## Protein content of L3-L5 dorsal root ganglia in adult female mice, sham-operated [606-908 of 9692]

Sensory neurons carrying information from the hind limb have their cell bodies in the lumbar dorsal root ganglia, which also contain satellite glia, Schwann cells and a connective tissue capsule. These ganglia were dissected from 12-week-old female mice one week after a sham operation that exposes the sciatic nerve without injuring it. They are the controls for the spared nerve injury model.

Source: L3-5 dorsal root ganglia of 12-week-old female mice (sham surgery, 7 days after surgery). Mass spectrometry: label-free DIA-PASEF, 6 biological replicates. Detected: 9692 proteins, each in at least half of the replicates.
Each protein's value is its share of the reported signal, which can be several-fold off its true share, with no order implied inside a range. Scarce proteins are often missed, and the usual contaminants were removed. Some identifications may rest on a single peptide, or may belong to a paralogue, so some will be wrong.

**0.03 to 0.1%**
- Abhd12
- Acaa1a/Acaa1b
- Actr3
- Add1
- Ahsa1
- Aimp1
- Aldh18a1
- Aldh1a1/Aldh1a2/Aldh1a3/…
- Anxa4
- Ap1b1/Ap2b1
- Ap2a1/Ap2a2
- Ap2m1
- Arf4
- Arpc4
- Atp1b3
- Atp6v1b2
- Auh
- B2m
- Bcap31
- C3
- Calu
- Camk2g
- Capn2
- Cdipt
- Ces1c
- Clic1
- Cma1
- Copb2
- Coro1a
- Cox6c
- Csk
- Cyb5a
- Cyc1
- Dag1
- Dctn2
- Decr1
- Dhrs1
- Dnm1l
- Dpysl5
- Dstn
- Dync1li1
- Ecpas
- Eif3a
- Epb41/Epb41l3
- Erp29
- Farsb
- Ganab
- Gars1
- Gart
- Gnao1
- Gnaq
- Gnb2
- Gpx1
- Gstp1/Gstp2
- Hacd3
- Hnrnph2
- Hnrnpul2
- Hsd17b10
- Hsd17b11
- Hsd17b12
- Hyou1
- Itgb4
- Khdrbs1
- Kif21a
- Lcp1
- Lxn
- Macroh2a1/Macroh2a2
- Map6
- Mapt
- Mars1
- Me1
- Mlec
- Napa/Napb
- NARS1
- Ndufa10
- Ndufa9
- Ndufb10
- Ndufs2
- Ndufs7
- Ndufs8
- Ndufv1
- Nherf1
- Nipsnap2
- Pafah1b1
- Pafah1b2
- Pck2
- Pds5a
- Pgd
- Pgm1
- Phf24
- Plcb1
- Pllp
- Ppp3ca/Ppp3cb/Ppp3cc
- Prkcd
- Psma6
- Psmb1
- Psmc3
- Psmd11
- Ptbp1
- Ptms
- Rpl18
- Rpl19
- Rpl38
- Rps17
- Rps27l
- Rtn1
- S100a4
- Samm50
- Septin9
- Serpinc1
- Slc25a11
- Slc2a1
- Snd1
- Sptb/Sptbn1
- Srsf2
- Ssb
- Tagln2
- Them6
- Thumpd3
- Tmx3
- Ube2o
- Uso1
- Vps53
- Wdr1
- Yars1
- Znf423

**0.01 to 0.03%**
- Acadvl
- Acot9
- Acp1
- Actr2
- Acyp2
- Add3
- Afdn
- Ak1
- Ak3
- Akap12
- Aldh6a1
- Alg2
- Alyref/Alyref2
- Anxa7
- Ap2b1
- Ap2s1
- Apoo
- Arcn1
- Arpc1b
- Arpc2
- Asah1
- Aspa
- Atp1a3
- Atp2b1/Atp2b4
- Atp5me
- Atp6v1g1
- Cadm3
- Cand1
- Capza2
- Cbr1
- Cct6b
- Cd151
- Cd47
- Ces1/Ces1c/Ces1d
- Chchd3
- Chmp4b
- Ckap4
- Clic4
- Clta
- Cltb
- Cmas
- Cmpk1
- Cnn3
- Cnpy2
- Col18a1
- Cotl1
- Cp
- Cpa3
- Cplx1/Cplx2
- Csde1
- Ctnnb1
- Cyb5r1
- Dbn1
- Dcstamp
- Ddx1
- Ddx39b
- Ddx3x
- Ddx5
- Dmd/Drp2
- Dnaja1
- Eef1akmt1
- Eef1e1
- Ehd1/Ehd3
- Eif3e
- Eif3i
- Eif3l
- Elavl4
- Eloc
- Eml5
- Eno3
- Ephx1
- Erlin1/Erlin2
- Fabp4/Pmp2
- Fbln5
- Fgb
- Fkbp1a
- Flnb
- Flnc
- Fstl1
- Fxr1
- Fxr2
- Gatd3
- Gfm1
- Gjc3
- Glg1
- Glod4
- Gls
- Gnas
- Gpm6b
- Gstm5
- H1-4
- Hars1/Hars2
- Hdlbp
- Hibadh
- Hm13
- Hmox2
- Hnrnpc
- Hp1bp3
- Hpca/Ncald
- Hpcal1
- Hprt1
- Hsd17b4
- Idh2
- Itgb1
- Kcnab2
- Klc2
- Lpar1
- Mapre1
- Mapre2
- Matr3
- Mrpl48
- Myl11
- Nacad
- Nap1l4
- Ncdn
- Ndrg2
- Ndufs3
- Ndufv2
- Nmt1
- Nucb1
- Nufip2
- Otub1
- Pitpna
- Ppp1ca/Ppp1cb/Ppp1cc
- Psap
- Psma4
- Psmb2
- Psmc1
- Psmc2
- Psmc5
- Psmd14
- Psmd3
- Ptcd3
- Qdpr
- Rab5b
- Rala
- Rer1
- Rgs7
- Rpl32
- Rps6ka5
- Rrbp1
- Scrn1
- Sec23a
- Sec61b
- Septin8
- Serbp1
- Serpinb1a
- Set
- Slc12a2
- Slc44a1
- Slc4a4
- Snrpe
- Snx1/Snx2
- Srsf3
- Srsf7
- Ssr4
- Susd2
- Synm
- Tagln3
- Tmx2
- Tns1/Tns2/Tns3
- Tomm70
- Tpm4
- Tpp2
- Tsg101
- Tsn
- Txnl1
- Ube2l3
- Ubxn2b
- Upf1
- Uqcr10
- Vps35
- Vps45
- Vsnl1
- Vwa1
- Wars1
- Xab2